Arabidopsis thaliana VDAC3 Mitochondrial outer membrane protein porin 3

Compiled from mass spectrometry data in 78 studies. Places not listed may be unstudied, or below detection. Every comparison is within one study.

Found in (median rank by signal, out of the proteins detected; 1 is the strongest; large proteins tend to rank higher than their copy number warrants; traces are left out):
- cell suspension culture | rank 59 of 4800 (1 study)
- mature pollen | rank 56 of 3700 (1 study)
- cultured cells | rank 86 of 3500 (3 studies, 64 to 160)
- root | rank 320 of 4800 (7 studies, 35 to 760)
- seedling | rank 300 of 3800 (20 studies, middle half 170 to 420)
- dry seed | rank 280 of 2800 (1 study)
- rosette | rank 350 of 3800 (3 studies, 320 to 490)
- embryo | rank 300 of 1900 (1 study)
- leaf | rank 360 of 2300 (16 studies, middle half 260 to 480)
- shoot | rank 510 of 4100 (6 studies, 75 to 1100)
- whole plant | rank 600 of 4600 (5 studies, 410 to 790)
- seedling (Arabidopsis thaliana with Actinacidiphila bryophytorum) | rank 430 of 2400 (1 study)
- seedling (Arabidopsis thaliana with Actinacidiphila cocklensis) | rank 470 of 2400 (1 study)
- seed | rank 420 of 1400 (3 studies, 120 to 430)
- leaf trichomes | rank 390 of 940 (1 study)
- leaf epidermis (Arabidopsis thaliana with Fusarium graminearum) | rank 810 of 3600 (1 study)
- leaf epidermis | rank 960 of 3700 (1 study)

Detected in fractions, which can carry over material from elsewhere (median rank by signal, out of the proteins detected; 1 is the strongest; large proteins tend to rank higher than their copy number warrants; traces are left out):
- pollen, mitochondria | rank 5 of 880 (1 study)
- root, plasma membrane | rank 19 of 4800 (1 study)
- seed, polysomes | rank 60 of 5300 (1 study)
- chloroplasts | rank 160 of 3700 (1 study)
- cultured cells, clathrin-coated vesicles | rank 160 of 3400 (1 study)
- leaf, lipid droplets | rank 41 of 140 (1 study)
- leaf, membranes | rank 240 of 2600 (1 study)
- leaf, cell wall | rank 260 of 2300 (1 study)
- leaf, thylakoid membranes | rank 190 of 1100 (3 studies, 130 to 250)
- shoot, thylakoids | rank 300 of 2600 (1 study)
- seed, monosomes | rank 500 of 6300 (1 study)
- cell suspension culture, soluble fraction | rank 500 of 6000 (1 study)
- inflorescence, nuclei-enriched extract | rank 440 of 3200 (1 study)
- leaf, soluble fraction | rank 410 of 2000 (2 studies, 22 to 800)

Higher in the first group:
- imbibed (48 h) vs after-ripened seeds, monosomal fraction — seeds of Arabidopsis thaliana accession Col-0 — 3.3× (n=3)

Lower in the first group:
- 96 h white light vs 0 h (etiolated) — whole seedlings of Arabidopsis thaliana Col-0 grown 3 days in the dark — 1.5× (n=3)

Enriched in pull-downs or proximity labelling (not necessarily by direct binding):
- SWP73B-YFP pull-down vs YFP-only control — anti-GFP pull-downs from three-week-old Arabidopsis thaliana plants — 2.8× (n=6)
- TML-GFP pull-down vs Col-0 control pull-down — anti-GFP pull-downs from 5-day-old Arabidopsis thaliana seedlings — quantified only in TML-GFP bait (n=3)